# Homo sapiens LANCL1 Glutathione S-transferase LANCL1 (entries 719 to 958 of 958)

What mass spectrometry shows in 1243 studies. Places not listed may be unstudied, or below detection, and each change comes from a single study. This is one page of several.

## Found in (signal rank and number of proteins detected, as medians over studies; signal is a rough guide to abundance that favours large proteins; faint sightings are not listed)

* KBM-7 cells  no. 3900 of 7500 (1 study)
* embryoid bodies  no. 3900 of 7200 (1 study)
* VL-17A cells  no. 3600 of 6100 (1 study)
* colon cancer cells  no. 3600 of 6100 (1 study)
* renal proximal tubular epithelial cells  no. 4000 of 7500 (1 study)
* renal proximal tubular epithelial cells (Homo sapiens with BK polyomavirus)  no. 4000 of 7500 (1 study)
* THP-1 cells (Homo sapiens with Semliki Forest virus)  no. 3300 of 4900 (1 study)
* OVCAR-8 cells  no. 3700 of 6000 (1 study)
* K029A cells  no. 3900 of 6600 (1 study)
* KM12L4a cells  no. 3600 of 5600 (1 study)
* Huh7 cells (Homo sapiens with Severe acute respiratory syndrome coronavirus 2)  no. 4200 of 7600 (1 study)
* Huh7 cells (Homo sapiens with SARS coronavirus)  no. 3900 of 6500 (1 study)
* RC-K8 cells  no. 4300 of 7800 (1 study)
* cancer cell lines  no. 4000 of 6600 (1 study)
* TIG-3 cells  no. 4100 of 6700 (1 study)
* Huh7 cells (Homo sapiens with MERS coronavirus)  no. 4200 of 6900 (1 study)
* A549 cells (Homo sapiens with Human adenovirus C serotype 5)  no. 3800 of 5600 (1 study)
* MEL202 R625G-DEG cells  no. 5000 of 7900 (1 study)
* fibroblasts (Homo sapiens with Human betaherpesvirus 5)  no. 4700 of 6900 (1 study)
* SU.86.86 cells  no. 5100 of 7900 (1 study)
* metastatic pancreatic ductal adenocarcinoma tumor  no. 4900 of 7000 (1 study)

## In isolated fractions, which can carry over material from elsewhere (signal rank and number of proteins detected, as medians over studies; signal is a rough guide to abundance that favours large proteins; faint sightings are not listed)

* angular gyrus, Sarkosyl-soluble fraction  no. 130 of 4000 (1 study)
* brain, extracellular matrix  no. 130 of 1200 (1 study)
* retina, extracellular vesicles  no. 170 of 1300 (1 study)
* brain white matter, myelin  no. 340 of 4600 (1 study)
* brain, extracellular vesicles  no. 250 of 2400 (2 studies, 240 to 250)
* A549 cells, late endosomes (Homo sapiens with Influenza A virus)  no. 440 of 7200 (1 study)
* red blood cells, membranes  no. 180 of 1100 (1 study)
* A549 cells, early endosomes (Homo sapiens with Influenza A virus)  no. 480 of 7400 (1 study)
* frontal cortex, extracellular matrix  no. 180 of 900 (1 study)
* frontal cortex, sarkosyl-insoluble fraction  no. 290 of 2100 (1 study)
* substantia nigra, neuromelanin granules  no. 260 of 1800 (1 study)
* white matter, extracellular vesicles  no. 400 of 3500 (1 study)
* frontal cortex, high-speed pellet  no. 220 of 1100 (1 study)
* breast adipose tissue, extracellular vesicles  no. 340 of 2300 (1 study)
* cerebral cortex, microvessels  no. 580 of 6100 (1 study)
* retina, lysis buffer extract  no. 500 of 4400 (1 study)
* Brodmann area 39 cortex, sarkosyl-insoluble fraction  no. 270 of 1200 (1 study)
* substantia nigra, synaptosomes  no. 260 of 1100 (1 study)
* prefrontal cortex, large extracellular vesicles  no. 280 of 1100 (1 study)
* engineered vascular tissue, ECM-enriched extract (guanidine)  no. 780 of 7800 (1 study)
* MIHA cells, extracellular vesicles  no. 380 of 1800 (1 study)
* spinal cord, synaptoneurosomes  no. 700 of 5500 (1 study)
* frontal cortex, aggregate-depleted supernatant  no. 370 of 1500 (1 study)
* brain, total lysate  no. 320 of 1100 (1 study)
* Jurkat cells, extracellular vesicles  no. 670 of 4100 (2 studies, 530 to 820)
* AGS cells, extracellular vesicles (Homo sapiens with Helicobacter pylori)  no. 420 of 1600 (1 study)
* NBL-S cells, plasma membrane  no. 760 of 4800 (1 study)
* cerebral cortex, sarkosyl-insoluble fraction  no. 470 of 1800 (1 study)
* U2OS cells, nucleus  no. 620 of 3100 (1 study)
* BLaER1 cells, chromatin  no. 790 of 4800 (1 study)
* engineered vascular tissue, soluble extract  no. 1000 of 8100 (1 study)
* retina, RIPA buffer extract  no. 830 of 4600 (1 study)
* angular gyrus, sarkosyl-insoluble fraction  no. 1100 of 7500 (1 study)
* lung, soluble fraction  no. 600 of 2300 (1 study)
* fetal cortex cerebroids, cellular CHAPS-soluble fraction  no. 670 of 2700 (1 study)
* ARPE-19 cells, early endosomes  no. 660 of 2600 (1 study)
* NLF cells, plasma membrane  no. 880 of 4300 (1 study)
* HEK293F cells, cytoplasm  no. 1000 of 5700 (1 study)
* MCF7 cells, extracellular vesicles  no. 710 of 2600 (1 study)
* amniotic fluid, extracellular vesicles  no. 880 of 4100 (2 studies, 680 to 1100)
* IMR-90 cells, insoluble fraction  no. 1300 of 7300 (1 study)
* SH-SY5Y cells, plasma membrane  no. 1100 of 4600 (1 study)
* NB-EBC1 cells, plasma membrane  no. 1100 of 5000 (1 study)
* NGP cells, plasma membrane  no. 1200 of 5500 (1 study)
* iPSC-derived cortical neurons, insoluble fraction  no. 920 of 3200 (1 study)
* LS1034 cells, culture medium  no. 1300 of 5700 (1 study)
* lung cancer cell lines, culture medium  no. 1100 of 4100 (1 study)
* hippocampus, lysis buffer extract  no. 1100 of 4300 (1 study)
* LNCaP cells, extracellular vesicles  no. 1100 of 3800 (1 study)
* LAPC-4 cells, extracellular vesicles  no. 1300 of 5600 (1 study)
* HEK293F cells, nucleus  no. 1300 of 5100 (1 study)
* cerebral cortex, synaptoneurosomes  no. 1400 of 5400 (1 study)
* HEK293 cells, soluble fraction  no. 1200 of 4300 (1 study)
* neuroblastoma xenograft, plasma membrane  no. 1200 of 4300 (1 study)
* foreskin fibroblasts, cytoplasm  no. 1500 of 5900 (1 study)
* IMR-90 cells, soluble fraction  no. 1600 of 7100 (1 study)
* HEK293 cells, mitochondria  no. 1600 of 7000 (2 studies, 1400 to 1800)
* HBEC34-KT cells, culture medium  no. 1400 of 5000 (1 study)
* SW480 cells, culture medium  no. 1500 of 5100 (1 study)

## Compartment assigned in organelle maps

* cytosol  NCI-H2009 cells, SGBS adipocytes, SGBS preadipocytes, iPSC-CMs
* nucleus (UniProt gives cytoplasm and cell membrane)  Flp-In 293 cells, THP-1 cells

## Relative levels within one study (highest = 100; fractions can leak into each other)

* thyroid cancer cells 100, pleura cancer cell lines 82, soft tissue cancer cell lines 69, biliary tract cancer cell lines 68, down to urinary tract cancer cells 37
* SK-BR-3 cells 100, LCC2 cells 73, HCC1569 cells 68, MCF7 cells 65, down to BT-549 cells 34
* HCC1599 cells 100, MDA-MB-453 cells 94, HCC2157 cells 68, SUM185PE cells 67, down to BT-549 cells 43
* foreskin fibroblasts 100, embryoid bodies 49, induced pluripotent stem cells 31
* HL-60 cells 100, SET-2 cells 83, KG-1a cells 83, EOL-1 cells 80, down to MM6 cells 26
* SH-4 cells 100, SK-MEL-1 cells 92, RPMI-7951 cells 84, SK-MEL-3 cells 77, down to A375 cells 40
* COR-L24 cells 100, TT cells 65, KYSE-270 cells 21, SU.86.86 cells 9
* fractions of trophectoderm stem cells: extracellular vesicles 100, whole 48
* Jurkat cells 100, SK-N-AS cells 76, HEK293T cells 40, CAL-33 cells 38
* adipocytes 100, white adipose tissue 81, stromal vascular fraction 46
* PLC/PRF/5 cells 100, SNU-182 cells 43, SNU-387 cells 42, HepG2 cells 40, down to HuH-1 cells 15
* NCI-H2030 cells 100, Jurkat cells 20, BLM cells 16, SK-MEL-2 cells 16, down to MCF7 cells 11
* HPAC cells 100, PANC-1 cells 80, Panc 10.05 cells 77, MIA PaCa-2 cells 57, down to AsPC-1 cells 43
* NCI-H23 cells culture medium 100, NCI-H1437 cells culture medium 70, NCI-H1975 cells culture medium 39
* SK-OV-3 cells 100, OVSAHO cells 71, KURAMOCHI cells 64, NIH:OVCAR-3 cells 59, down to JHOC-5 cells 26
* red blood cells 100, reticulocytes 56, bone marrow reticulocytes 12
* gastric tumor stroma 100, gastric tumor tissue immune cells 73, gastric tumor tissue 48

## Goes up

* human Calu-3 cells | SARS-CoV-2 infection (24 h) vs mock | 1.9× (n=3)
* chronically stimulated human primary CD8+ T cells expanded in culture | TWS119 (7 µmol/L) vs DMSO | 2× (n=3)
* human cerebral organoids derived from stem cells | day 43 vs day 0 of differentiation | 1.5× (n=4)
* human cerebral organoids derived from stem cells | day 70 vs day 0 of differentiation | 1.8× (n=4)
* human cerebral organoids derived from stem cells | day 120 vs day 0 of differentiation | 2× (n=4)
* 10-week cortical organoids differentiated from human induced pluripotent stem cells vs human induced pluripotent stem cells (UCLiOO017-A-1 line) | cortical organoids (IDMA medium) vs undifferentiated iPSCs | 2.4× (n=3)
* 10-week cortical organoids differentiated from human induced pluripotent stem cells vs human induced pluripotent stem cells (UCLiOO017-A-1 line) | cortical organoids (BrainPhys medium) vs undifferentiated iPSCs | 2.2× (n=3)
* human neural stem cells differentiated in culture for 14 days vs human neural stem cells in culture | 14 days of differentiation (PBS) vs undifferentiated | 2.1× (n=3)
* human neocortex-derived neuroepithelial stem cell cultures | 30 days of differentiation vs undifferentiated stem cells | 1.6× (n=3)
* human neocortex-derived neuroepithelial stem cell cultures | 90 days of differentiation vs undifferentiated stem cells | 1.7× (n=3)
* embryoid bodies differentiated from human hi12 iPSCs vs human hi12 induced pluripotent stem cells | embryoid bodies vs iPSCs | 1.6× (n=3)
* embryoid bodies differentiated from human H9 embryonic stem cells vs human H9 embryonic stem cells | embryoid body differentiation vs undifferentiated stem cells | 1.3× (n=3)
* embryoid bodies differentiated from human HS980 embryonic stem cells vs human HS980 embryonic stem cells | embryoid body differentiation vs undifferentiated stem cells | 1.4× (n=3)
* primary normal human epidermal keratinocytes (NHEK) expanded in culture | UVA irradiation (7 days) vs unirradiated | quantified only in UVA 7 d (n=3)
* human EW-7 Ewing sarcoma cells with doxycycline-inducible EWSR1-FLI1 shRNA | doxycycline-induced EWSR1-FLI1 knockdown vs untreated | 1.5× (n=3)
* human HCC827 lung adenocarcinoma cells | gefitinib-resistant HCC827/GR vs parental HCC827 | 2.1× (n=3)
* human HEK293T cells | MG132 vs DMSO in cysteine-free medium | 1.8× (n=4)
* human hematopoietic stem cells cultured ex vivo | day 11 vs day 7 of culture | 1.7× (n=4)
* human induced pluripotent stem cells undergoing hepatogenic differentiation | day 20 of HC3X differentiation vs day 0 undifferentiated | 1.7× (n=4)
* hepatic progenitor cells (day 9 of differentiation) derived from human embryonic stem cells | HNF4A DNA-binding domain deletion vs wild type, at day 9 | 1.6× (n=4)
* human imBMEP-A immortalized bone marrow erythroid progenitor cells | day 7 vs day 0 of differentiation | 1.6× (n=8)
* human hiPSC-derived Ngn2-induced neurons vs human hiPSCs | Ngn2-induced neurons (18 days) vs hiPSCs | 2.6× (n=2)
* H9 human embryonic stem cells differentiating into induced neurons by NGN2 induction | day 1 vs day 0 of neuronal differentiation | 1.4× (n=2)
* H9 human embryonic stem cells differentiating into induced neurons by NGN2 induction | day 2 vs day 0 of neuronal differentiation | 2.1× (n=2)
* H9 human embryonic stem cells differentiating into induced neurons by NGN2 induction | day 4 vs day 0 of neuronal differentiation | 2.7× (n=2)
* H9 human embryonic stem cells differentiating into induced neurons by NGN2 induction | day 6 vs day 0 of neuronal differentiation | 2.7× (n=2); this study has 6 more such comparisons
* human iPSC-derived NGN2-induced glial-free excitatory neurons (igNeurons) differentiated from iPSCs | 9 days of differentiation vs undifferentiated iPSCs | 3.1× (n=3)
* human iPSC-derived NGN2-induced glial-free excitatory neurons (igNeurons) differentiated from iPSCs | day 40 neurons vs undifferentiated iPSCs | 3.5× (n=3)
* human iPSC-derived cells carrying doxycycline-inducible NGN2, cultured feeder-free | day 7 of neuronal induction vs undifferentiated iPSCs | 2.9× (n=3)
* human iPSC-derived cells carrying doxycycline-inducible NGN2, cultured feeder-free | day 14 of neuronal induction vs undifferentiated iPSCs | 3.1× (n=3)
* human iPSC-derived cardiomyocytes | day 60 vs day 5 of maturation, wild type | 2.2× (n=3)
* human iPSC-derived cardiomyocytes | day 60 vs day 5 of maturation, cTnC D65A mutant | 4.1× (n=3)
* human induced pluripotent stem cells differentiated into keratinocytes in culture | day 17 of differentiation vs day 0 | 1.9× (n=5)
* human induced pluripotent stem cells differentiated into keratinocytes in culture | passage 0 vs day 17 of differentiation | 1.6× (n=5)
* human KOLF2.1J iPSCs differentiated into neurons in culture | day 3 of neuronal differentiation vs undifferentiated iPSCs | 2.7× (n=5)
* human KOLF2.1J iPSCs differentiated into neurons in culture | day 7 of neuronal differentiation vs undifferentiated iPSCs | 3.4× (n=5)
* human KOLF2.1J iPSCs differentiated into neurons in culture | day 10 of neuronal differentiation vs undifferentiated iPSCs | 3.9× (n=5)
* human KOLF2.1J iPSCs differentiated into neurons in culture | day 14 of neuronal differentiation vs undifferentiated iPSCs | 4.4× (n=5); this study has 2 more such comparisons
* human NGN3-inducible iPSC-derived neurons (NGN3m line) differentiated in culture | day 1 vs day 0 of doxycycline-induced NGN3 differentiation | 1.5× (n=3)
* human NGN3-inducible iPSC-derived neurons (NGN3m line) differentiated in culture | day 3 vs day 0 of doxycycline-induced NGN3 differentiation | 2.7× (n=3)
* human NGN3-inducible iPSC-derived neurons (NGN3m line) differentiated in culture | day 5 vs day 0 of doxycycline-induced NGN3 differentiation | 2.1× (n=3)
* human K562 chronic myeloid leukemia cells and their imatinib-resistant derivative ImR | imatinib-resistant ImR vs parental K562, both drug-free | 1.6× (n=4)
* human LUHMES cells differentiated towards neurons in culture | day 15 of differentiation vs day 0, wild type | 3.2× (n=3)
* primary non-small cell lung tumours from patients | squamous cell carcinoma vs adenocarcinoma | 1.6× (n=24)
* human MCF7 breast cancer cells | STARD7 shRNA knockdown vs control shRNA | 2.6× (n=3)
* primary human monocyte-derived macrophages differentiated in vitro from blood CD14+ monocytes | M2c (M-CSF, then IL-10) vs M1 (GM-CSF, then LPS and IFN-γ) | quantified only in M2c (n=4)
* human NB1 neuroblastoma cells | ALKAL2 with lorlatinib vs ALKAL2 alone, 24 h | 1.3× (n=2)
* iPSC-derived neural stem cells from human donors | 3D neurosphere culture vs 2D monolayer culture | 1.3× (n=5)
* 3D neural stem cell spheroids derived from human SBAD2 iPSCs by neural induction vs human SBAD2 induced pluripotent stem cells | day 21 neural stem cells vs day 0 iPSCs | 2.3× (n=5)
* human PANC-1 pancreatic cancer cells | RMC-7977 (168 h) vs DMSO | 1.5× (n=3)
* human PaTu-8902 pancreatic cancer cells | 5 uM brequinar (7 days) vs DMSO | 1.3× (n=3)
* human PC3 prostate cancer cells vs human RWPE-1 benign prostate epithelial cells | PC3 prostate cancer cells vs benign RWPE-1 cells, both in MEM | 1.6× (n=3)
* human RC-K8 lymphoma cell clones | ZNF217 knockout vs wild type | 1.8× (n=4)
* human erythrocytes isolated from peripheral blood vs human circulating reticulocytes isolated from peripheral blood | erythrocytes vs circulating reticulocytes | 1.8× (n=4)
* human ReNcell neural stem cells differentiated into neurons | day 8 vs day 0 of neuronal induction, 2D culture | 1.4× (n=2)
* human SH-SY5Y neuroblastoma cells | differentiated vs undifferentiated, wild type | 1.5× (n=3)
* sonicate fluid from arthroplasty components removed at revision surgery from people | periprosthetic joint infection vs non-infectious arthroplasty failure | 3.7× (n=24)
* human pluripotent stem cells differentiating into cerebral organoids | 4 days vs 0 min of differentiation | 1.5× (n=4)
* human pluripotent stem cells differentiating into cerebral organoids | 8 days vs 0 min of differentiation | 1.7× (n=4)
* human naive pluripotent stem cells differentiated in 2D culture toward trophectoderm | 2% DMSO vs N2B27 medium without DMSO | 1.7×
* chromatin fraction of human U2OS cells | H2O2 (5 min) vs untreated | 1.6× (n=4)
* tissue-engineered human veins | reconditioning with whole blood vs decellularized | 1.4× (n=15)

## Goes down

* migrasomes purified from human 786-O renal carcinoma cells | ITM2B knockdown vs control | 1.6× (n=3)
* human A375 melanoma cells | TYW2 knockout vs wild type | 1.8× (n=6)
* primary B cells isolated from human peripheral blood and cultured | EBV infection (2 days) vs uninfected | 1.8× (n=3)
* primary B cells isolated from human peripheral blood and cultured | EBV infection (4 days) vs uninfected | 2.4× (n=3)
* primary B cells isolated from human peripheral blood and cultured | EBV infection (7 days) vs uninfected | 2.4× (n=3)
* primary B cells isolated from human peripheral blood and cultured | EBV infection (14 days) vs uninfected | 2.2× (n=3)
* primary B cells isolated from human peripheral blood and cultured | EBV infection (28 days) vs uninfected | 2.3× (n=3)
* chromatin fraction of human BLaER1 cells | 24 h after induction vs uninduced, both DMSO vehicle | 1.7× (n=3)
* chromatin fraction of human BLaER1 cells | ML-792 (SUMOi) vs DMSO, 24 h after induction | 1.6× (n=3)
* human bone marrow reticulocytes vs human circulating reticulocytes isolated from peripheral blood | bone marrow (immature) reticulocytes vs circulating reticulocytes | 4.4× (n=4)
* human BT-549 breast cancer cells vs human MCF-10A breast epithelial cells | BT-549 triple-negative breast cancer cells vs non-tumorigenic MCF-10A cells | 8.8× (n=9)
* brain microvessels isolated from post-mortem human cortex | development group (neonates and infants) vs children and adults | 6.2× (n=10)
* primary chronic lymphocytic leukemia B cells from peripheral blood of patients, cultured ex vivo | 96 h after BCR stimulation vs before stimulation | 2× (n=6)
* formalin-fixed paraffin-embedded tissue from colorectal cancer patients | primary colorectal cancer tumour vs normal colon tissue | 1.5× (n=16)
* pan-cytokeratin-positive keratinocytes laser-microdissected from FFPE skin biopsies of people | toxic epidermal necrolysis vs healthy skin | 1.9× (n=5)
* microdissected parenchymal regions of pancreas from pancreatic ductal adenocarcinoma patients | neoplastic parenchyma vs histologically healthy acinar parenchyma | 1.6× (n=9)
* human HEK293T cells | MARCHF6 knockout vs non-targeting control | 1.3× (n=3)
* human Hep3B hepatoma cells with endogenous PNPLA3 (HiBiT-tagged) | PNPLA3-I148M vs wild-type PNPLA3 | 1.3× (n=8)
* human HFF-1 foreskin fibroblasts | HCMV infection (72 h) vs mock, in wild-type cells | 1.8× (n=4)
* human HFFF-TERT fibroblasts | MG132 (from 2 h after infection) vs no MG132, in vaccinia virus infection at 12 h | 1.3× (n=3)
* human HL-60 acute myeloid leukemia cells | venetoclax-azacitidine resistant subline vs parental | 1.6× (n=4)
* human HT-29 colorectal adenocarcinoma cells | 50 µM mitragynine (24 h) vs DMSO vehicle | 1.5× (n=5)
* human IMR-32 neuroblastoma cells stably transduced with shRNA lentivirus | PHLDA1 silencing vs control shRNA | 1.7× (n=5)
* laser-microdissected inner epidermis (excluding stratum corneum) of human skin biopsies | lesional vs non-lesional skin of psoriasis patients | 2.3× (n=8)
* laser-microdissected inner epidermis (excluding stratum corneum) of human skin biopsies | lesional psoriasis skin vs healthy control skin | 2.7× (n=8)
* human Ff-I01 iPSCs differentiated into hepatocyte-like cells in 2D culture | day 4 of differentiation vs day 0 iPSCs | 1.5× (n=2)
* human Ff-I01 iPSCs differentiated into hepatocyte-like cells in 2D culture | day 7 of differentiation vs day 0 iPSCs | 2.2× (n=3)
* human Ff-I01 iPSCs differentiated into hepatocyte-like cells in 2D culture | day 9 of differentiation vs day 0 iPSCs | 2× (n=3)
* human Ff-I01 iPSCs differentiated into hepatocyte-like cells in 2D culture | day 11 of differentiation vs day 0 iPSCs | 2.6× (n=3); this study has 3 more such comparisons
* human K029A melanoma cells | chronic BRAF-inhibitor resistant vs parental, both DMSO-treated | 1.4× (n=3)
* lysosomes isolated by Lyso-IP from human K562 CRISPRi cells (total lysosomal extract) | ATP6V1E1 knockdown vs non-targeting control | 1.5× (n=3)
* human LNCaP prostate cancer cells grown in 2D culture | apalutamide-resistant vs parental | quantified only in Parental 2D (n=3)
* lung tissue of non-small cell lung cancer patients | lung tumor vs normal tumor-adjacent tissue | 1.5× (n=25)
* monocyte-derived myeloid cells from healthy human blood donors vs monocytes from healthy human blood donors | M1 macrophages vs monocytes | 2× (n=3)
* human MDA-MB-231 breast cancer cells vs human MCF-10A breast epithelial cells | MDA-MB-231 triple-negative breast cancer cells vs non-tumorigenic MCF-10A cells | 3.7× (n=9)
* formalin-fixed paraffin-embedded pancreas tissue from people | pancreatic ductal adenocarcinoma vs normal | 1.6× (n=9)
* human SKOV3-IP1 ovarian cancer cells | 500 nM decitabine vs untreated | 1.7× (n=3)
* patient-derived SU-DIPGXIII diffuse midline glioma cells | FB23-2 (8 µM, 24 h) vs DMSO | quantified only in DMSO control (n=3)
* human U-2 OS osteosarcoma cells | CPSF6 knockdown vs non-silencing control, both at 39 °C | 1.5× (n=4)
* human UM-Chor1 chordoma cells expressing Cas9 | TBXT-inhibiting DARPin D4 vs control DARPin E3_5, both with non-targeting sgRNA | 1.6× (n=3)
* urine of people in living kidney transplantation | recipients 1 year after transplantation vs donors before transplantation | 2.8× (n=4)
* human WERI-RB1 retinoblastoma cells | etoposide-resistant WERI-ETOR vs parental WERI-RB1 | 1.5× (n=5)

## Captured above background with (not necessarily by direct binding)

* anti-FLAG pull-downs from human AC16 cardiomyocytes | FLAG-PLIN5 pull-down vs FLAG-β-Gal pull-down | quantified only in PLIN5 wt IP (n=3)
* anti-FLAG pull-downs from human AC16 cardiomyocytes | FLAG-PLIN5(Δ461-463) pull-down vs FLAG-β-Gal pull-down | quantified only in PLIN5 Δ461-463 IP (n=3)
* streptavidin pull-downs from human cultured cells expressing BirA*-Flag fusions | PHB2-BirA*-Flag pull-down vs BirA*-Flag alone | 9× (n=3)
* anti-FLAG pull-downs from human DU145 cells | SpCas9-Flag pull-down vs negative control pull-down | 3.4× (n=3)
* streptavidin pull-downs of biotinylated nuclear proteins from human HCT116 cells | RBM42-APEX2 pull-down vs parental control without APEX2, untreated | quantified only in RBM42-APEX2 untreated (n=3)
* streptavidin pull-downs of biotinylated nuclear proteins from human HCT116 cells | RBM42-APEX2 pull-down vs parental control without APEX2, both etoposide-treated | quantified only in RBM42-APEX2 etoposide (n=3)
* anti-GFP pull-downs from human HCT116 cells | UTP4-GFP pull-down vs control | 4× (n=3)
* anti-AGT immunoprecipitates from human HEK293 cells | AGT-Mi-expressing cells vs untransfected cells, anti-AGT pull-down | 2.5× (n=3)
* anti-Drp1 nanotrap and GFP-Trap pull-downs from soluble lysates of human HEK293 cells | Drp1 nanotrap D7 pull-down vs GFP-Trap control | quantified only in D7 nanotrap (n=3)
* acyl-biotin exchange pull-downs from human HEK293T cells | with hydroxylamine vs without hydroxylamine | 4.3× (n=2)
* anti-Flag pull-downs from human HEK293T cells | Flag-p62 pull-down vs empty vector pull-down | quantified only in Flag-p62 (n=3)
* anti-HA pull-downs from human SH-SY5Y cells stably expressing HA-FLAG-tagged proteins | HA-FLAG-CCNF pull-down vs HA-FLAG-TBC1D7 pull-down | 4.3× (n=3)

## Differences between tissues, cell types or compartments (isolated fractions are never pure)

* Homo sapiens | primary adipocytes vs stromal vascular fraction | 2.1× higher (n=7)
* extracellular vesicles isolated by density gradient from postmortem brain tissue of individuals with Alzheimer's disease | density fraction 8 vs fraction 1 | 1.9× lower (n=5)
* Homo sapiens CD4+ T cells | nucleus vs cytosol, resting cells | 2.7× lower (n=3)
* Homo sapiens CD4+ T cells | membrane/organelle fraction vs cytosol, resting cells | 2.2× lower (n=3)
* Homo sapiens | fibroblasts vs iPSCs | 3.3× higher (n=3)
* Homo sapiens | foreskin fibroblasts vs H9 embryonic stem cells | 1.5× higher (n=3)
* Homo sapiens | foreskin fibroblasts vs HS980 embryonic stem cells | 1.7× higher (n=3)
* Homo sapiens foreskin fibroblasts | nuclear vs cytoplasmic fraction, mock-infected | 3.6× lower (n=3)
* Homo sapiens | tumor cell regions vs cancer-associated fibroblast regions | 2.1× lower (n=3)
* Homo sapiens | HepG2 cells vs PH5CH hepatocytes | 2.3× higher (n=3)
* Homo sapiens | hiPS cells vs HEK293 cells, both carrying inducible KRAB-dCas9 | 5.7× lower (n=3)
* extracellular vesicles from human MDA-MB-231 breast cancer cells | MoVes vs small EVs | 1.6× lower (n=3)
* Homo sapiens | monocytes vs CD8+ T cells | 4.3× lower (n=4)
* human neural stem cells | nucleus vs cytosol | 1.6× lower (n=4)
* Homo sapiens | ductal organoids vs exocrine tissue | 4.9× lower (n=2)
* Homo sapiens | islets vs exocrine tissue, non-pregnant | 1.7× lower (n=6)
* Homo sapiens prefrontal cortex | large EVs vs small EVs, both from non-demented controls | 2× higher (n=3, technical repeats)
* Homo sapiens trophectoderm stem cells | extruded nanovesicles vs whole cell lysate | 3× lower (n=5)
* Homo sapiens trophectoderm stem cells | extracellular vesicles vs whole cell lysate | 2.2× higher (n=6)
* Homo sapiens | whole adipose tissue vs stromal vascular fraction | 1.8× higher (n=7)
* laser-microdissected formalin-fixed post-mortem human brain tissue | white matter vs cortex in control brain | 2.1× higher (n=3)

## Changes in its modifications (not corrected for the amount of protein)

* K128 acetylation (O43813): human HAP1 cells | HDAC3 knockout with catalytically inactive HDAC3 vs wild type | 2.7× lower (n=3)
* K128 acetylation (O43813): human JJN3 multiple myeloma cells | KANSL2 knockout vs wild type | 2.2× lower (n=4)
* K128 ubiquitylation (GlyGly on lysine) (O43813): left atrial appendage tissue of patients undergoing cardiac valve surgery | atrial fibrillation vs sinus rhythm | 1.6× higher (n=3)